# OPG046, Deoxyuridine 5'-triphosphate nucleotidohydrolase in Vaccinia virus [P17374]

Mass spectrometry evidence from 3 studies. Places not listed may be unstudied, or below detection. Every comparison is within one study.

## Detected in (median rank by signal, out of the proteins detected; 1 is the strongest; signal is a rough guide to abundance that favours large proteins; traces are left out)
HFFF-TERT fibroblasts (Homo sapiens with Vaccinia virus) — #1700 of 6500 (2 studies, 630 to 2800)
THP-1 macrophages (Homo sapiens with Vaccinia virus) — #2500 of 7200 (1 study)

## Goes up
vaccinia virus 6 h vs 18 h mock — human HFFF-TERT fibroblasts — 8.3× (n=3)
vaccinia virus 8 h vs 18 h mock — human HFFF-TERT fibroblasts — 11× (n=3)
vaccinia virus 12 h vs 18 h mock — human HFFF-TERT fibroblasts — 14× (n=3)
vaccinia virus 18 h vs 18 h mock — human HFFF-TERT fibroblasts — 18× (n=3)
vaccinia virus vs mock, both with AraC for 6 h — human HFFF-TERT fibroblasts — 10× (n=3)
MVA infection (2 h) vs mock-infected — human HFFF-TERT telomerase-immortalised foreskin fibroblasts — 4.7× (n=2)
MVA infection (4 h) vs mock-infected — human HFFF-TERT telomerase-immortalised foreskin fibroblasts — 6.4× (n=2)
MVA infection (8 h) vs mock-infected — human HFFF-TERT telomerase-immortalised foreskin fibroblasts — 6.5× (n=2)
MVA infection (12 h) vs mock-infected — human HFFF-TERT telomerase-immortalised foreskin fibroblasts — 6.7× (n=2); this study has 2 more such comparisons
vvDD-IL15 vaccinia virus infection vs mock — human PANC-1 pancreatic carcinoma cells — 5.8× (n=4)
vvDD-IL2 vaccinia virus infection vs mock — human PANC-1 pancreatic carcinoma cells — 5.1× (n=4)
MVA infection (4 h) vs mock-infected (4 h) — PMA-differentiated human THP-1 macrophages — 31× (n=2)
MVA infection (12 h) vs mock-infected (12 h) — PMA-differentiated human THP-1 macrophages — 39× (n=2)
MVA infection with cytosine arabinoside (12 h) vs mock-infected (12 h) — PMA-differentiated human THP-1 macrophages — 45× (n=2)
heat-inactivated MVA (12 h) vs mock-infected (12 h) — PMA-differentiated human THP-1 macrophages — 1.7× (n=2)

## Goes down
MG132 (from 2 h after infection) vs no MG132, in vaccinia virus infection at 12 h — human HFFF-TERT fibroblasts — 1.4× (n=3)

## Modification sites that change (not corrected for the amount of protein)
S143 phosphorylation (P17374): vvDD-IL2 vaccinia virus infection vs mock — human PANC-1 pancreatic carcinoma cells — 2.4× higher (n=4)
S21 phosphorylation (P17374): vvDD-IL2 vaccinia virus infection vs mock — human PANC-1 pancreatic carcinoma cells — 2.5× higher (n=4)
S8 phosphorylation (P17374): vvDD-IL2 vaccinia virus infection vs mock — human PANC-1 pancreatic carcinoma cells — 2.9× higher (n=4)
T23 phosphorylation (P17374): vvDD-IL2 vaccinia virus infection vs mock — human PANC-1 pancreatic carcinoma cells — 2.5× higher (n=4)